## RNASE6 (Ribonuclease K6), Homo sapiens [Q93091]

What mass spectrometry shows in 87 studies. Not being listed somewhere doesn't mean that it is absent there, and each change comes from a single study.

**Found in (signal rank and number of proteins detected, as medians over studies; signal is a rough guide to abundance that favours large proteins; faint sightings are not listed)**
microglia; rank 580 of 7200 (1 study)
carotid atherosclerotic plaque; rank 840 of 4400 (1 study)
cerebrospinal fluid; rank 450 of 1000 (15 studies, middle half 370 to 520)
inner annulus fibrosus; rank 440 of 970 (1 study)
seminal plasma; rank 440 of 780 (1 study)
iPSC-derived macrophages; rank 1200 of 4500 (4 studies, 340 to 1900)
semen; rank 800 of 1800 (1 study)
monocyte-derived macrophages; rank 1700 of 4300 (5 studies, 800 to 2500)
monocytes; rank 1500 of 2800 (1 study)
kidney; rank 1600 of 3100 (6 studies, 1100 to 2000)
monocytes (Homo sapiens with Zika virus); rank 1600 of 2800 (1 study)
kidney cortex; rank 2100 of 4600 (2 studies, 1700 to 2600)
leukemic stem/progenitor cells; rank 2800 of 7800 (1 study)
AML cells; rank 2600 of 6000 (1 study)
peripheral blood leukocytes; rank 2200 of 4100 (1 study)
aortic valve; rank 2200 of 3800 (1 study)
MV4-11 cells; rank 3300 of 8100 (2 studies, 3100 to 3500)
chronic lymphocytic leukemia cells; rank 2200 of 3600 (2 studies, 2100 to 2400)
meninges; rank 2100 of 3100 (1 study)
peripheral blood leukemia cells; rank 2800 of 5600 (2 studies, 2300 to 3400)
vertebra; rank 2900 of 5700 (1 study)
head and neck squamous cell carcinoma tumor; rank 3700 of 9200 (1 study)
peripheral blood AML blasts; rank 2900 of 5500 (1 study)
OCI-AML3 cells; rank 2800 of 5200 (2 studies, 2700 to 2900)
liver; rank 3400 of 7000 (3 studies, 2200 to 3600)
thoracic aorta; rank 3400 of 6800 (1 study)
MM6 cells; rank 3200 of 5900 (1 study)
Mono-Mac-6 cells; rank 3200 of 6000 (1 study)
intermediate monocytes; rank 2700 of 4100 (1 study)
colon organoids; rank 3500 of 6800 (1 study)
MOLM-13 cells; rank 3900 of 7600 (2 studies, 3100 to 4700)
prostate cancer organoids; rank 3800 of 7100 (1 study)
AML blasts; rank 3500 of 5800 (2 studies, 2600 to 4400)
kidney tubulointerstitium; rank 3900 of 6800 (1 study)
pancreatic tumor; rank 4300 of 8200 (2 studies, 3700 to 4800)
myocardium; rank 3700 of 6000 (1 study)
pelvis; rank 3600 of 5400 (1 study)
EOL-1 cells; rank 3800 of 5900 (1 study)
skull; rank 3600 of 5100 (1 study)
PL-21 cells; rank 3800 of 5700 (1 study)
SIG-M5 cells; rank 4000 of 5800 (1 study)
articular chondrocytes; rank 4500 of 7200 (1 study)
mobilized peripheral blood CD34+ cells; rank 4900 of 8300 (1 study)
liver metastasis; rank 4900 of 7000 (1 study)
colorectal tumor; rank 6500 of 10000 (1 study)

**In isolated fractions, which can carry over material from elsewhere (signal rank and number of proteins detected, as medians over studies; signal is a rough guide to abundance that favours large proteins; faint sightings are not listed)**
cerebrospinal fluid, bead-enriched fraction; rank 180 of 880 (1 study)
urine, extracellular vesicles; rank 350 of 2800 (2 studies, 260 to 440)
aorta, heparin cation exchange peak; rank 470 of 1900 (1 study)
blood plasma, depleted of abundant proteins; rank 450 of 1600 (2 studies, 280 to 630)
SW480 cells, culture medium; rank 1200 of 5100 (1 study)

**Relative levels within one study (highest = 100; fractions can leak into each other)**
Kupffer cells 100
MM1 cells 100, OCI-AML3 cells 84, MOLM-13 cells 62, MM6 cells 58, down to SD-1 cells 18
Kasumi-10 cells 100, COG-LL-355h cells 77, MOLT-13 cells 76, MOLT-14 cells 60, down to NALM-16 cells 3

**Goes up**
microsatellite stable colorectal cancer vs healthy colon — newly synthesized secreted proteins in culture medium of patient-derived colon organoids — 90x (n=3)
DMAG-17 (3 days) vs untreated — proliferative early-passage human IMR90 lung fibroblasts — 2.5x (n=3)
severe alcohol-related hepatitis vs alcohol-related cirrhosis — RIPA-soluble protein fraction of human liver tissue — 5.8x (n=12)
M2a (M-CSF, then IL-4 and IL-13) vs M1 (GM-CSF, then LPS and IFN-γ) — primary human monocyte-derived macrophages differentiated in vitro from blood CD14+ monocytes — quantified only in M2a (n=4)
CKD stage 5 vs CKD stage 1 — urine of adult people — 8.1x (n=9)

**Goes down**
EBV infection (2 days) vs uninfected — primary B cells isolated from human peripheral blood and cultured — 2x (n=3)
EBV infection (4 days) vs uninfected — primary B cells isolated from human peripheral blood and cultured — 3.6x (n=3)
EBV infection (7 days) vs uninfected — primary B cells isolated from human peripheral blood and cultured — 2.5x (n=3)
EBV infection (14 days) vs uninfected — primary B cells isolated from human peripheral blood and cultured — 1.8x (n=3)
EBV infection (28 days) vs uninfected — primary B cells isolated from human peripheral blood and cultured — 2.1x (n=3)
subarachnoid hemorrhage vs control — cerebrospinal fluid from human patients — 3.6x (n=4)
colorectal cancer tumor vs adjacent normal tissue — colon tissue from colorectal cancer patients — 1.8x (n=45)
3D bioreactor vs 2D plate culture, supermeres — conditioned medium of human DiFi colorectal cancer cells — quantified only in Supermere 2D (n=3)
1000 nM PTN vs untreated — human iPSC-derived microglia-like cells — 1.5x (n=4)

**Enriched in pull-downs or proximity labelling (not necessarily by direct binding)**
nanoparticle set A enrichment vs no nanoparticles — human cerebrospinal fluid peptides in the flow-through of mixed-mode anion exchange glycopeptide enrichment — 8x (n=2)

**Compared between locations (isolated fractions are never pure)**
heparin cation exchange peak vs protein extract — guanidine-HCl extracts of thoracic aortic aneurysm tissue from patients — 30x higher (n=4)
extracellular vesicles vs input CSF — Homo sapiens cerebrospinal fluid — 5.1x lower (n=2, technical repeats)
supermeres vs extracellular vesicle pellet, 2D culture — conditioned medium of human DiFi colorectal cancer cells — quantified only in Supermere 2D (n=3)